## Semen proteome of wild black-footed ferrets (Mustela nigripes) [1-204 of 1229]

Semen was collected by electroejaculation from free-living male black-footed ferrets, which eat a natural diet built mainly on prairie dogs. The wild population descends from the same founders as the captive breeding stock, so environment is the main difference between them. Samples were pelleted and lysed in RIPA buffer, then the wild males' samples were pooled and digested for label-free mass spectrometry. Whole ejaculate contains both spermatozoa and seminal fluid from the accessory sex glands.

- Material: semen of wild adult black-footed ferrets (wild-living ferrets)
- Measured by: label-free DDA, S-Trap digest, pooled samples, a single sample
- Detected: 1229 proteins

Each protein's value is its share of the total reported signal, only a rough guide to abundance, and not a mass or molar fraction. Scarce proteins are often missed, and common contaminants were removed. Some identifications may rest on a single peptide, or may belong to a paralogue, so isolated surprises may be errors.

| Id | Name | Amount (%) |
| --- | --- | --- |
| XP_004761688.1 | malate dehydrogenase, mitochondrial | 5.7 |
| XP_004768931.1 | outer dense fiber protein 1 | 5.2 |
| XP_044934410.1 | acetyl-coenzyme A synthetase 2-like, mitochondrial isoform X1 | 4.8 |
| XP_004744716.3 | double-headed protease inhibitor, submandibular gland | 3.3 |
| XP_004755176.1 | A-kinase anchor protein 4 | 2.7 |
| XP_004767296.1 | L-amino-acid oxidase isoform X1 | 2.4 |
| XP_004768424.1 | odorant-binding protein | 2 |
| XP_004750711.1 | zymogen granule protein 16 homolog B | 1.7 |
| XP_004778141.2 | phospholipid hydroperoxide glutathione peroxidase isoform X2 | 1.6 |
| XP_012906769.1 | tubulin alpha-3 chain | 1.6 |
| XP_044931876.1 | glyceraldehyde-3-phosphate dehydrogenase, testis-specific | 1.4 |
| XP_004757231.2 | outer dense fiber protein 2 isoform X1 | 1.4 |
| XP_004780454.1 | protein S100-A12 | 1.4 |
| XP_044938733.1 | tubulin beta-4B chain | 1.3 |
| XP_012908605.2 | protein WFDC10B | 1.2 |
| XP_004750242.1 | acrosomal protein SP-10 isoform X2 | 1.2 |
| XP_004766983.2 | sperm acrosome membrane-associated protein 1 | 1.2 |
| XP_044941640.1 | actin, cytoplasmic 2 | 1.1 |
| XP_004769774.1 | glutathione S-transferase Mu 3 | 0.98 |
| XP_004739457.1 | zona pellucida-binding protein 1 | 0.96 |
| XP_044935773.1 | mucin-7 | 0.94 |
| XP_004775396.1 | acrosin isoform X1 | 0.86 |
| XP_004773207.1 | ATP synthase subunit beta, mitochondrial | 0.81 |
| XP_004776821.1 | protein MENT | 0.77 |
| XP_044940744.1 | phosphate carrier protein, mitochondrial isoform X2 | 0.74 |
| XP_004752153.1 | L-lactate dehydrogenase C chain | 0.7 |
| XP_004746416.1 | antileukoproteinase | 0.68 |
| XP_004756868.1 | saccharopine dehydrogenase-like oxidoreductase | 0.66 |
| XP_004758839.1 | annexin A2 | 0.63 |
| XP_004739121.1 | calmodulin-1 | 0.6 |
| XP_004752275.1 | ATP synthase subunit alpha, mitochondrial | 0.6 |
| XP_004758660.1 | sperm equatorial segment protein 1 | 0.6 |
| XP_044931696.1 | ras-related protein Rab-2A isoform X1 | 0.55 |
| XP_004761684.2 | heat shock protein beta-1 | 0.55 |
| XP_004766739.1 | acrosin-binding protein | 0.54 |
| XP_004745901.1 | cytosolic 5'-nucleotidase 1B isoform X1 | 0.53 |
| XP_004769402.1 | voltage-dependent anion-selective channel protein 2 | 0.51 |
| XP_004758498.1 | cytochrome c oxidase subunit 5A, mitochondrial | 0.5 |
| XP_004756014.1 | CD59 glycoprotein | 0.5 |
| XP_004778978.1 | lysozyme C, milk isozyme | 0.49 |
| XP_004766659.1 | solute carrier family 2, facilitated glucose transporter member 3 isoform X1 | 0.46 |
| XP_004753422.1 | dynein light chain 1, cytoplasmic | 0.46 |
| XP_012904183.1 | izumo sperm-egg fusion protein 4 isoform X6 | 0.44 |
| XP_004747994.1 | ADP/ATP translocase 4 | 0.43 |
| XP_044932512.1 | cytochrome c oxidase subunit 4 isoform 1, mitochondrial | 0.4 |
| XP_004773997.1 | fructose-bisphosphate aldolase A isoform X1 | 0.38 |
| XP_004777073.1 | cytochrome c oxidase subunit 6B2 | 0.37 |
| XP_004766701.1 | triosephosphate isomerase | 0.33 |
| XP_004778325.1 | A-kinase anchor protein 3 isoform X1 | 0.33 |
| YP_007625253.1 | cytochrome c oxidase subunit II (mitochondrion) | 0.32 |
| XP_012900422.1 | L-lactate dehydrogenase A-like 6A | 0.32 |
| XP_004775331.1 | membrane cofactor protein isoform X23 | 0.31 |
| XP_044919079.1 | cytochrome c oxidase subunit 6A1, mitochondrial-like | 0.3 |
| XP_004780227.1 | NADH-cytochrome b5 reductase 2 isoform X1 | 0.3 |
| XP_012899727.1 | hexokinase-1 isoform X2 | 0.29 |
| XP_004775765.1 | voltage-dependent anion-selective channel protein 3 isoform X2 | 0.29 |
| XP_004769258.1 | annexin A1 isoform X1 | 0.29 |
| XP_004756022.1 | catalase | 0.28 |
| XP_004751369.1 | normal mucosa of esophagus-specific gene 1 protein | 0.28 |
| XP_004767960.1 | glutamine synthetase isoform X1 | 0.28 |
| XP_004767228.1 | kallikrein-1-like isoform X1 | 0.27 |
| XP_044933010.1 | izumo sperm-egg fusion protein 1 isoform X1 | 0.27 |
| XP_004752976.1 | cytochrome c oxidase subunit 5B, mitochondrial | 0.26 |
| XP_004770363.2 | isoaspartyl peptidase/L-asparaginase | 0.26 |
| XP_004771303.1 | aconitate hydratase, mitochondrial | 0.26 |
| XP_004772226.1 | 60 kDa heat shock protein, mitochondrial | 0.25 |
| XP_004750441.1 | tektin-5 | 0.25 |
| XP_004780990.1 | heat shock 70 kDa protein 1-like | 0.25 |
| XP_004768355.2 | arylsulfatase F | 0.24 |
| XP_004761835.1 | equatorin | 0.24 |
| XP_004768674.1 | alpha-enolase isoform X1 | 0.24 |
| XP_004745480.1 | ropporin-1A isoform X1 | 0.23 |
| XP_004772225.1 | 10 kDa heat shock protein, mitochondrial isoform X2 | 0.23 |
| XP_004778539.1 | cellular retinoic acid-binding protein 2 | 0.22 |
| XP_004738324.1 | pyruvate dehydrogenase E1 component subunit beta, mitochondrial | 0.22 |
| XP_004748300.1 | cAMP-dependent protein kinase catalytic subunit alpha isoform X1 | 0.22 |
| XP_044936756.1 | titin isoform X1 | 0.21 |
| XP_004773172.1 | citrate synthase, mitochondrial isoform X2 | 0.21 |
| XP_044928654.1 | cytochrome b-c1 complex subunit 2, mitochondrial | 0.21 |
| XP_004780715.1 | late cornified envelope-like proline-rich protein 1 | 0.2 |
| XP_004766346.1 | albumin | 0.2 |
| XP_044935675.1 | mitochondria-eating protein isoform X1 | 0.2 |
| XP_044938242.1 | uncharacterized protein LOC123392674 | 0.2 |
| XP_004747639.1 | calicin | 0.2 |
| XP_044932743.1 | ferritin light chain-like | 0.2 |
| XP_004776892.2 | histone H2B type 2-F isoform X1 | 0.19 |
| XP_044925285.1 | calnexin | 0.19 |
| XP_012905527.1 | histone H2A type 3 | 0.19 |
| XP_004760772.1 | cytochrome b-c1 complex subunit 1, mitochondrial | 0.19 |
| XP_004749027.1 | ATP synthase subunit d, mitochondrial | 0.19 |
| XP_004763825.1 | lactadherin | 0.19 |
| XP_004748248.1 | all-trans-retinol dehydrogenase | 0.18 |
| XP_004777070.1 | transmembrane protein 190 | 0.18 |
| XP_004780028.2 | epididymal secretory glutathione peroxidase isoform X1 | 0.18 |
| NP_001297133.1 | L-lactate dehydrogenase A chain | 0.18 |
| XP_004763096.1 | mitochondrial carrier homolog 2 isoform X2 | 0.18 |
| XP_004758401.1 | pyruvate kinase PKM isoform X2 | 0.18 |
| XP_004773464.1 | cytosol aminopeptidase | 0.17 |
| XP_004745034.1 | voltage-dependent anion-selective channel protein 1 | 0.17 |
| XP_004756088.1 | pyruvate dehydrogenase E1 component subunit alpha, testis-specific form, mitochondrial | 0.17 |
| XP_004766761.1 | glyceraldehyde-3-phosphate dehydrogenase | 0.17 |
| XP_004761564.1 | uncharacterized protein C7orf61 homolog isoform X3 | 0.17 |
| XP_004757784.1 | long-chain-fatty-acid--CoA ligase 1 isoform X2 | 0.16 |
| XP_004747142.1 | sperm acrosome membrane-associated protein 3 isoform X1 | 0.15 |
| XP_004749143.1 | cAMP-dependent protein kinase type I-alpha regulatory subunit | 0.15 |
| XP_044943828.1 | spermatid-specific manchette-related protein 1 isoform X2 | 0.15 |
| XP_004739578.1 | dihydrolipoyl dehydrogenase, mitochondrial | 0.15 |
| XP_044930724.1 | elongation factor 1-alpha 1 | 0.15 |
| XP_004770756.1 | armadillo repeat-containing protein 12 isoform X2 | 0.15 |
| XP_044936682.1 | lactotransferrin | 0.14 |
| NP_1 |  | 0.14 |
| XP_044920378.1 | peroxiredoxin-1 | 0.14 |
| XP_004754298.1 | lysozyme-like protein 4 isoform X1 | 0.14 |
| XP_044933019.1 | sperm acrosome membrane-associated protein 4 | 0.14 |
| XP_004781442.1 | trifunctional enzyme subunit beta, mitochondrial | 0.14 |
| XP_004762608.1 | 3-hydroxyisobutyrate dehydrogenase, mitochondrial | 0.14 |
| XP_004781443.1 | trifunctional enzyme subunit alpha, mitochondrial isoform X1 | 0.13 |
| XP_004741147.1 | 14-3-3 protein sigma | 0.13 |
| XP_004744917.1 | stress-70 protein, mitochondrial | 0.13 |
| XP_004751514.1 | isoleucine--tRNA ligase, mitochondrial | 0.13 |
| XP_012906923.1 | calcium-binding tyrosine phosphorylation-regulated protein isoform X1 | 0.13 |
| XP_004737786.1 | protein FAM71B | 0.12 |
| XP_044931744.1 | protein S100-A10-like | 0.12 |
| XP_004767420.3 | ferritin light chain | 0.12 |
| XP_044941787.1 | extensin-like | 0.12 |
| XP_004741374.1 | F-actin-capping protein subunit beta isoform X2 | 0.12 |
| XP_004766040.1 | gamma-crystallin N | 0.12 |
| XP_004765878.1 | annexin A8 | 0.12 |
| XP_004757584.1 | ATP synthase subunit O, mitochondrial | 0.11 |
| XP_044933467.1 | acetyl-CoA acetyltransferase, mitochondrial isoform X1 | 0.11 |
| XP_004738984.1 | heat shock-related 70 kDa protein 2 | 0.11 |
| XP_004760993.1 | ubiquitin-60S ribosomal protein L40 | 0.11 |
| XP_004776097.1 | cylicin-1 isoform X1 | 0.11 |
| XP_004746510.1 | protein-glutamine gamma-glutamyltransferase 2 | 0.11 |
| XP_004759240.1 | succinate--CoA ligase | 0.11 |
| XP_004780453.1 | protein S100-A8 | 0.11 |
| XP_044919100.1 | fatty acid-binding protein 5 | 0.1 |
| XP_004749363.1 | glutathione S-transferase omega-2 | 0.1 |
| XP_004768591.1 | cytochrome b-c1 complex subunit 7 | 0.1 |
| XP_044940643.1 | protein FAM71A-like | 0.1 |
| XP_004754937.1 | histone H2A-Bbd type 1-like | 0.1 |
| XP_044924227.1 | ADP/ATP translocase 2 | 0.1 |
| XP_004764756.1 | CDGSH iron-sulfur domain-containing protein 3, mitochondrial | 0.1 |
| XP_004764618.1 | histone H2B subacrosomal variant-like | 0.1 |
| XP_004747540.1 | transitional endoplasmic reticulum ATPase isoform X1 | 0.1 |
| XP_044937363.1 | ferritin, mitochondrial | 0.1 |
| XP_004780706.1 | transcription factor A, mitochondrial | 0.1 |
| XP_004755047.2 | sperm acrosome-associated protein 5 | 0.1 |
| XP_004747382.1 | dynein light chain 2, cytoplasmic | 0.099 |
| XP_004756748.1 | dimethylaniline monooxygenase | 0.098 |
| XP_004756236.1 | ubiquitin thioesterase OTU1 isoform X4 | 0.098 |
| XP_004755795.1 | F-actin-capping protein subunit alpha-3 | 0.098 |
| XP_012917769.1 | NADH-ubiquinone oxidoreductase 75 kDa subunit, mitochondrial isoform X2 | 0.097 |
| XP_012908906.1 | signal-regulatory protein delta-like isoform X1 | 0.097 |
| XP_004767192.1 | electron transfer flavoprotein subunit beta isoform X1 | 0.096 |
| XP_044945421.1 | succinate dehydrogenase [ubiquinone] flavoprotein subunit, mitochondrial isoform X1 | 0.094 |
| XP_004780455.1 | protein S100-A9 | 0.094 |
| XP_044931953.1 | cytochrome b-c1 complex subunit Rieske, mitochondrial isoform X1 | 0.094 |
| XP_044937502.1 | IQ domain-containing protein N isoform X1 | 0.093 |
| XP_004778136.2 | ATP synthase subunit delta, mitochondrial | 0.093 |
| XP_004748165.2 | hydroxyacyl-coenzyme A dehydrogenase, mitochondrial | 0.092 |
| XP_012907626.1 | aspartate aminotransferase, mitochondrial | 0.091 |
| XP_004760293.1 | polyunsaturated fatty acid lipoxygenase ALOX15B | 0.09 |
| XP_004749261.2 | angiotensin-converting enzyme-like protein Ace3 isoform X1 | 0.089 |
| XP_004742036.1 | probable C-mannosyltransferase DPY19L2 | 0.089 |
| XP_004770465.1 | membrane-spanning 4-domains subfamily A member 14 | 0.088 |
| XP_004770917.1 | superoxide dismutase | 0.088 |
| XP_004780450.1 | protein S100-A6 | 0.087 |
| XP_044928312.1 | ATP synthase subunit gamma, mitochondrial isoform X1 | 0.087 |
| XP_004749869.2 | dihydrolipoyllysine-residue acetyltransferase component of pyruvate dehydrogenase complex, mitochondrial | 0.087 |
| XP_004746419.1 | antileukoproteinase isoform X1 | 0.086 |
| XP_044940588.1 | fumarate hydratase, mitochondrial | 0.085 |
| XP_044945411.1 | amine oxidase [flavin-containing] B | 0.084 |
| XP_044941326.1 | tektin-3 | 0.084 |
| XP_004768786.1 | actin-related protein T2 | 0.083 |
| XP_004750325.1 | acyl-coenzyme A synthetase ACSM1, mitochondrial | 0.082 |
| XP_004761912.1 | glycerol kinase isoform X3 | 0.082 |
| XP_004775406.2 | outer dense fiber protein 3B | 0.08 |
| XP_004754000.1 | dynein light chain roadblock-type 2 | 0.079 |
| XP_044933735.1 | testis-specific gene 10 protein isoform X1 | 0.079 |
| XP_004739314.1 | dihydrolipoyllysine-residue succinyltransferase component of 2-oxoglutarate dehydrogenase complex, mitochondrial | 0.079 |
| XP_004758547.1 | electron transfer flavoprotein subunit alpha, mitochondrial | 0.076 |
| XP_004760843.2 | putative serine protease 42 isoform X1 | 0.076 |
| XP_004763103.1 | NADH dehydrogenase [ubiquinone] iron-sulfur protein 3, mitochondrial | 0.075 |
| XP_004781094.1 | outer dense fiber protein 3 | 0.075 |
| XP_004741913.2 | hyaluronidase PH-20 | 0.075 |
| XP_004742758.1 | vesicle-associated membrane protein-associated protein A isoform X1 | 0.075 |
| NP_001288354.1 | ornithine decarboxylase antizyme 3 isoform 1 | 0.075 |
| XP_004777066.1 | isochorismatase domain-containing protein 2 | 0.075 |
| XP_004750799.1 | NADH dehydrogenase [ubiquinone] 1 beta subcomplex subunit 10 | 0.073 |
| XP_004739513.1 | 2-oxoglutarate dehydrogenase, mitochondrial isoform X3 | 0.073 |
| XP_012899684.1 | sperm head and tail associated protein-like | 0.072 |
| XP_004776726.1 | protein S100-A11 | 0.072 |
| XP_044929822.1 | heat shock protein HSP 90-alpha | 0.072 |
| XP_044922604.1 | cathepsin D | 0.072 |
| XP_004743943.1 | glycerol-3-phosphate dehydrogenase, mitochondrial isoform X1 | 0.071 |
| XP_044943719.1 | mitochondrial pyruvate carrier 2 | 0.071 |
| XP_044936143.1 | cAMP-dependent protein kinase type II-alpha regulatory subunit | 0.071 |
| XP_004750498.1 | periplakin | 0.07 |
| XP_044945282.1 | serine/threonine-protein phosphatase with EF-hands 1 | 0.07 |
| XP_012905610.1 | protein FAM166A isoform X2 | 0.07 |
| XP_004760428.1 | very long-chain specific acyl-CoA dehydrogenase, mitochondrial | 0.069 |
| XP_004772512.1 | lysozyme-like protein 6 isoform X1 | 0.069 |
| XP_004747053.1 | fructose-bisphosphate aldolase C | 0.069 |

Mitochondrial malate dehydrogenase tops the list. Sperm structural and acrosomal proteins are prominent, among them outer dense fiber protein 1, A-kinase anchor protein 4, SP-10, acrosin and zona pellucida-binding protein 1, together with testis-specific GAPDH and lactate dehydrogenase C. Mitochondrial respiratory and transport proteins are also prominent, consistent with the sperm midpiece. The neutrophil protein S100-A12 is among the abundant rows and may reflect leukocytes in the ejaculate. Values are each protein's share of total intensity in a single pool from four males, not absolute amounts.